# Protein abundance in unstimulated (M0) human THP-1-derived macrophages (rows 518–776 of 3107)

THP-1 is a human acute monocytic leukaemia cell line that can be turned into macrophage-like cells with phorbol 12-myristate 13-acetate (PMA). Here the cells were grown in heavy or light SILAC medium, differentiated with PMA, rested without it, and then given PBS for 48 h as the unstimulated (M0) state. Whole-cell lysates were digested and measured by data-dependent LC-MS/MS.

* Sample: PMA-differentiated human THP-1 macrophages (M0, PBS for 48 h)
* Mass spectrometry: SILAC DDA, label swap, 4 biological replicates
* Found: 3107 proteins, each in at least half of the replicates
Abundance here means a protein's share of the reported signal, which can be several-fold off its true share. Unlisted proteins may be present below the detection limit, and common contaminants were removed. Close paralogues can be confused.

gene	description	amount (%)
HMGB2	High mobility group protein B2	0.025
RPL30	Large ribosomal subunit protein eL30	0.025
MVP	Major vault protein	0.025
GNPDA1/GNPDA2	Glucosamine-6-phosphate deaminase 1	0.025
AGPS	Alkyldihydroxyacetonephosphate synthase, peroxisomal	0.025
SSBP1	Single-stranded DNA-binding protein, mitochondrial	0.025
CPT2	Carnitine O-palmitoyltransferase 2, mitochondrial	0.025
PCBP2	Poly(rC)-binding protein 2	0.025
ETFB	Electron transfer flavoprotein subunit beta	0.025
VCL	Vinculin	0.025
PHB2	Prohibitin-2	0.025
PSMD3	26S proteasome non-ATPase regulatory subunit 3	0.025
CPNE1	Copine-1	0.025
MTPN	Myotrophin	0.025
FDPS	Farnesyl pyrophosphate synthase	0.024
SCARB2	Lysosome membrane protein 2	0.024
GMFG	Glia maturation factor gamma	0.024
SH3BGRL	Adapter SH3BGRL	0.024
ADPGK	ADP-dependent glucokinase	0.024
ARCN1	Coatomer subunit delta	0.024
DPP3	Dipeptidyl peptidase 3	0.024
TYMP	Thymidine phosphorylase	0.024
PSMB4	Proteasome subunit beta type-4	0.024
FBL	rRNA 2'-O-methyltransferase fibrillarin	0.024
ATP6V1E1/ATP6V1E2	V-type proton ATPase subunit E 1	0.024
PPP1CA	Serine/threonine-protein phosphatase PP1-alpha catalytic subunit	0.024
TARS1/TARS3	Threonine--tRNA ligase 1, cytoplasmic	0.024
NSUN2	RNA cytosine C(5)-methyltransferase NSUN2	0.024
SERBP1	SERPINE1 mRNA-binding protein 1	0.024
ADAR	Double-stranded RNA-specific adenosine deaminase	0.023
EFTUD2	116 kDa U5 small nuclear ribonucleoprotein component	0.023
SNX2	Sorting nexin-2	0.023
FAH	Fumarylacetoacetase	0.023
UBE2V1	Ubiquitin-conjugating enzyme E2 variant 1	0.023
RPL26L1/RPL26	Ribosomal protein uL24-like	0.023
NACA/NACA4P	Nascent polypeptide-associated complex subunit alpha, muscle-specific form	0.023
MTDH	Protein LYRIC	0.023
CAPN1	Calpain-1 catalytic subunit	0.023
SF3B3	Splicing factor 3B subunit 3	0.023
EHD4	EH domain-containing protein 4	0.023
CSE1L	Exportin-2	0.023
PSMC1	26S proteasome regulatory subunit 4	0.023
PDHB	Pyruvate dehydrogenase E1 component subunit beta, mitochondrial	0.023
OTUB1	Ubiquitin thioesterase OTUB1	0.023
PSMC6	26S proteasome regulatory subunit 10B	0.023
SF3B2	Splicing factor 3B subunit 2	0.022
OSTF1	Osteoclast-stimulating factor 1	0.022
UQCRC2	Cytochrome b-c1 complex subunit 2, mitochondrial	0.022
STMN1	Stathmin	0.022
KHDRBS1/KHDRBS2	KH domain-containing, RNA-binding, signal transduction-associated protein 1	0.022
CNN2/CNN3	Calponin-2	0.022
ARHGEF2	Rho guanine nucleotide exchange factor 2	0.022
RSL1D1	Ribosomal L1 domain-containing protein 1	0.022
DLD	Dihydrolipoyl dehydrogenase, mitochondrial	0.022
NANS	N-acetylneuraminate-9-phosphate synthase	0.022
SF3B1	Splicing factor 3B subunit 1	0.022
GCN1	Stalled ribosome sensor GCN1	0.022
MYL1/MYL3	Myosin light chain 1/3, skeletal muscle isoform	0.022
IPO7	Importin-7	0.022
TOR1AIP1	Torsin-1A-interacting protein 1	0.022
ANP32A/ANP32D/ANP32CP	Acidic leucine-rich nuclear phosphoprotein 32 family member A	0.021
SYK/ZAP70/ANKK1	Tyrosine-protein kinase SYK	0.021
PPA1	Inorganic pyrophosphatase	0.021
MTHFD1	C-1-tetrahydrofolate synthase, cytoplasmic	0.021
DOCK2	Dedicator of cytokinesis protein 2	0.021
PSMD7	26S proteasome non-ATPase regulatory subunit 7	0.021
TRAP1	Heat shock protein 75 kDa, mitochondrial	0.021
GATD3	Glutamine amidotransferase-like class 1 domain-containing protein 3, mitochondrial	0.021
LBR	Delta(14)-sterol reductase LBR	0.021
LGALS3	Galectin-3	0.021
MOGS	Mannosyl-oligosaccharide glucosidase	0.021
UQCRC1	Cytochrome b-c1 complex subunit 1, mitochondrial	0.021
SH3BGRL3	SH3 domain-binding glutamic acid-rich-like protein 3	0.021
ATP5PB	ATP synthase peripheral stalk subunit b, mitochondrial	0.021
NAPA/NAPB	Alpha-soluble NSF attachment protein	0.021
GSTK1	Glutathione S-transferase kappa 1	0.021
CHI3L1	Chitinase-3-like protein 1	0.021
NIBAN2	Protein Niban 2	0.021
DNM2	Dynamin-2	0.02
PRPF19	Pre-mRNA-processing factor 19	0.02
PTPN6	Tyrosine-protein phosphatase non-receptor type 6	0.02
RPS27	Small ribosomal subunit protein eS27	0.02
UGP2	UTP--glucose-1-phosphate uridylyltransferase	0.02
ALDH1B1/ALDH1A2	Aldehyde dehydrogenase X, mitochondrial	0.02
PLIN2	Perilipin-2	0.02
HNRNPR	Heterogeneous nuclear ribonucleoprotein R	0.02
ADH5	Alcohol dehydrogenase class-3	0.02
EIF4A3	Eukaryotic initiation factor 4A-III	0.02
EIF6	Eukaryotic translation initiation factor 6	0.02
EIF3A	Eukaryotic translation initiation factor 3 subunit A	0.02
LMNB2	Lamin-B2	0.02
TMEM43	Transmembrane protein 43	0.02
TMPO	Lamina-associated polypeptide 2, isoforms beta/gamma	0.02
PRDX4	Peroxiredoxin-4	0.02
CYCS	Cytochrome c	0.02
PCMT1	Protein-L-isoaspartate(D-aspartate) O-methyltransferase	0.02
RPL19	Large ribosomal subunit protein eL19	0.02
AIMP1	Aminoacyl tRNA synthase complex-interacting multifunctional protein 1	0.019
HDLBP	Vigilin	0.019
IMPDH2	Inosine-5'-monophosphate dehydrogenase 2	0.019
RTCB	RNA-splicing ligase RtcB homolog	0.019
MTCH2	Mitochondrial carrier homolog 2	0.019
LYPLA1	Acyl-protein thioesterase 1	0.019
TOMM40	Mitochondrial import receptor subunit TOM40 homolog	0.019
SNRPD2	Small nuclear ribonucleoprotein Sm D2	0.019
ACSL1/ACSL6	Long-chain-fatty-acid--CoA ligase 1	0.019
SMAP2	Stromal membrane-associated protein 2	0.019
MAPK1	Mitogen-activated protein kinase 1	0.019
PPCS	Phosphopantothenate--cysteine ligase	0.019
DDX1	ATP-dependent RNA helicase DDX1	0.019
RPL31	Large ribosomal subunit protein eL31	0.019
ELAVL1/ELAVL2/ELAVL4	ELAV-like protein 1	0.019
FLNB/FLNC	Filamin-B	0.019
ATP5F1D	ATP synthase F(1) complex subunit delta, mitochondrial	0.018
HNRNPDL	Heterogeneous nuclear ribonucleoprotein D-like	0.018
SRSF7	Serine/arginine-rich splicing factor 7	0.018
S100A11	Protein S100-A11	0.018
PTGES3	Prostaglandin E synthase 3	0.018
PSMD6	26S proteasome non-ATPase regulatory subunit 6	0.018
FKBP1A/FKBP1C	Peptidyl-prolyl cis-trans isomerase FKBP1A	0.018
CAMK2D/CAMK2A/CAMK2B	Calcium/calmodulin-dependent protein kinase type II subunit delta	0.018
GLS	Glutaminase kidney isoform, mitochondrial	0.018
H1-0	Histone H1.0	0.018
HSP90AB4P	Putative heat shock protein HSP 90-beta 4	0.018
PSMC2	26S proteasome regulatory subunit 7	0.018
PSMC5	26S proteasome regulatory subunit 8	0.018
GART	Trifunctional purine biosynthetic protein adenosine-3	0.018
SEPTIN2	Septin-2	0.018
PSMD14	26S proteasome non-ATPase regulatory subunit 14	0.018
STXBP2	Syntaxin-binding protein 2	0.018
RBBP7	Histone-binding protein RBBP7	0.018
SEC23B	Protein transport protein Sec23B	0.018
VPS35	Vacuolar protein sorting-associated protein 35	0.018
RHOG	Rho-related GTP-binding protein RhoG	0.018
TMED9	Transmembrane emp24 domain-containing protein 9	0.018
ANP32B	Acidic leucine-rich nuclear phosphoprotein 32 family member B	0.018
SEC61A1/SEC61A2	Protein transport protein Sec61 subunit alpha isoform 1	0.018
SSR4	Translocon-associated protein subunit delta	0.018
HP1BP3	Heterochromatin protein 1-binding protein 3	0.018
CAPN2	Calpain-2 catalytic subunit	0.018
RAB10	Ras-related protein Rab-10	0.017
TPP2	Tripeptidyl-peptidase 2	0.017
ACAT2	Acetyl-CoA acetyltransferase, cytosolic	0.017
B2M	Beta-2-microglobulin	0.017
ANXA11	Annexin A11	0.017
ATP6V1H	V-type proton ATPase subunit H	0.017
GBE1	1,4-alpha-glucan-branching enzyme	0.017
PLOD3	Multifunctional procollagen lysine hydroxylase and glycosyltransferase LH3	0.017
HK1	Hexokinase-1	0.017
GDI1	Rab GDP dissociation inhibitor alpha	0.017
ABCE1	ATP-binding cassette sub-family E member 1	0.017
SNX3	Sorting nexin-3	0.017
CLIC4/CLIC2/CLIC5/…	Chloride intracellular channel protein 4	0.017
PREP	Prolyl endopeptidase	0.017
SNRPD3	Small nuclear ribonucleoprotein Sm D3	0.017
PRDX5	Peroxiredoxin-5, mitochondrial	0.017
HNRNPUL1	Heterogeneous nuclear ribonucleoprotein U-like protein 1	0.017
SF1	Splicing factor 1	0.017
ESD	S-formylglutathione hydrolase	0.017
OPA1	Dynamin-like GTPase OPA1, mitochondrial	0.016
RPS23	Small ribosomal subunit protein uS12	0.016
SUCLG2	Succinate--CoA ligase [GDP-forming] subunit beta, mitochondrial	0.016
MANF	Mesencephalic astrocyte-derived neurotrophic factor	0.016
CALU	Calumenin	0.016
LSP1	Lymphocyte-specific protein 1	0.016
RCC2	Protein RCC2	0.016
PSMD12	26S proteasome non-ATPase regulatory subunit 12	0.016
COPE	Coatomer subunit epsilon	0.016
P3H1	Prolyl 3-hydroxylase 1	0.016
IDH3A	Isocitrate dehydrogenase [NAD] subunit alpha, mitochondrial	0.016
CRABP1	Cellular retinoic acid-binding protein 1	0.016
MGST3	Glutathione S-transferase 3, mitochondrial	0.016
GRB2	Growth factor receptor-bound protein 2	0.016
RBBP4	Histone-binding protein RBBP4	0.016
TRIM4	E3 ubiquitin-protein ligase TRIM4	0.016
PPP2R2A/PPP2R2D/PPP2R2B/…	Serine/threonine-protein phosphatase 2A 55 kDa regulatory subunit B alpha isoform	0.016
DNAJB11	DnaJ homolog subfamily B member 11	0.016
QARS1	Glutamine--tRNA ligase	0.016
AIFM1	Apoptosis-inducing factor 1, mitochondrial	0.016
AP2M1	AP-2 complex subunit mu	0.016
UBE2N/UBE2NL	Ubiquitin-conjugating enzyme E2 N	0.016
TNPO1	Transportin-1	0.015
STK10/SLK	Serine/threonine-protein kinase 10	0.015
EIF3B	Eukaryotic translation initiation factor 3 subunit B	0.015
LAMP1	Lysosome-associated membrane glycoprotein 1	0.015
NOP56	Nucleolar protein 56	0.015
MYDGF	Myeloid-derived growth factor	0.015
EIF4H	Eukaryotic translation initiation factor 4H	0.015
PUF60	Poly(U)-binding-splicing factor PUF60	0.015
HLA-A/HLA-G	HLA class I histocompatibility antigen, A alpha chain	0.015
ETHE1	Persulfide dioxygenase ETHE1, mitochondrial	0.015
FARSA	Phenylalanine--tRNA ligase alpha subunit	0.015
RPL35A	Large ribosomal subunit protein eL33	0.015
CSRP1	Cysteine and glycine-rich protein 1	0.015
YWHAH	14-3-3 protein eta	0.015
ALOX5AP	Arachidonate 5-lipoxygenase-activating protein	0.015
APOBEC3G	DNA dC->dU-editing enzyme APOBEC-3G	0.015
PPIH	Peptidyl-prolyl cis-trans isomerase H	0.015
PLOD1	Procollagen-lysine,2-oxoglutarate 5-dioxygenase 1	0.015
EWSR1	RNA-binding protein EWS	0.015
DNAJA1	DnaJ homolog subfamily A member 1	0.015
ABCC1	Multidrug resistance-associated protein 1	0.015
TAPBP	Tapasin	0.015
EPHX1	Epoxide hydrolase 1	0.015
SDCBP	Syntenin-1	0.015
ILK	Scaffold protein ILK	0.015
CD36	Platelet glycoprotein 4	0.015
PLPBP	Pyridoxal phosphate homeostasis protein	0.015
CORO7	Coronin-7	0.015
RPS6KA3/RPS6KA6/MASTL/…	Ribosomal protein S6 kinase alpha-3	0.015
CBX3	Chromobox protein homolog 3	0.015
NUP210	Nuclear pore membrane glycoprotein 210	0.015
COX4I1	Cytochrome c oxidase subunit 4 isoform 1, mitochondrial	0.014
VAPA	Vesicle-associated membrane protein-associated protein A	0.014
SRM	Spermidine synthase	0.014
CDV3	Protein CDV3 homolog	0.014
CASP1/CARD16	Caspase-1	0.014
EVL	Ena/VASP-like protein	0.014
FCGRT	IgG receptor FcRn large subunit p51	0.014
IFI16	Gamma-interferon-inducible protein 16	0.014
SAR1A	Small COPII coat GTPase SAR1A	0.014
SEC31A	Protein transport protein Sec31A	0.014
RPL38	Large ribosomal subunit protein eL38	0.014
TSNAX	Translin-associated protein X	0.014
HLA-C	HLA class I histocompatibility antigen, C alpha chain	0.014
CD68	Macrosialin	0.014
AHSA1	Activator of 90 kDa heat shock protein ATPase homolog 1	0.014
PRKAR2A	cAMP-dependent protein kinase type II-alpha regulatory subunit	0.014
SUPT16H	FACT complex subunit SPT16	0.014
NASP	Nuclear autoantigenic sperm protein	0.014
PSMD13	26S proteasome non-ATPase regulatory subunit 13	0.014
SRP72	Signal recognition particle subunit SRP72	0.014
TCIRG1	V-type proton ATPase 116 kDa subunit a 3	0.014
SRSF6	Serine/arginine-rich splicing factor 6	0.014
SEPTIN7/SEPTIN14	Septin-7	0.014
ATP5PD	ATP synthase peripheral stalk subunit d, mitochondrial	0.014
RAC1/RAC3	Ras-related C3 botulinum toxin substrate 1	0.014
GRHPR	Glyoxylate reductase/hydroxypyruvate reductase	0.014
TAP1	Antigen peptide transporter 1	0.014
PARVG	Gamma-parvin	0.014
U2AF2	Splicing factor U2AF 65 kDa subunit	0.014
SRP68	Signal recognition particle subunit SRP68	0.013
NUCB2	Nucleobindin-2	0.013
NAMPT	Nicotinamide phosphoribosyltransferase	0.013
AP1M1/AP1M2	AP-1 complex subunit mu-1	0.013
GMPS	GMP synthase [glutamine-hydrolyzing]	0.013
RPL32	Large ribosomal subunit protein eL32	0.013
SNRPA	U1 small nuclear ribonucleoprotein A	0.013
RTTN	Rotatin	0.013
DDX6	Probable ATP-dependent RNA helicase DDX6	0.013
PLCB2	1-phosphatidylinositol 4,5-bisphosphate phosphodiesterase beta-2	0.013
C1QBP	Complement component 1 Q subcomponent-binding protein, mitochondrial	0.013
TOP1	DNA topoisomerase 1	0.013
EIF4A2	Eukaryotic initiation factor 4A-II	0.013
BID	BH3-interacting domain death agonist	0.013
QPRT	Nicotinate-nucleotide pyrophosphorylase [carboxylating]	0.013
SUGT1	Protein SGT1 homolog	0.013
HEXA	Beta-hexosaminidase subunit alpha	0.013
EIF2S2	Eukaryotic translation initiation factor 2 subunit 2	0.013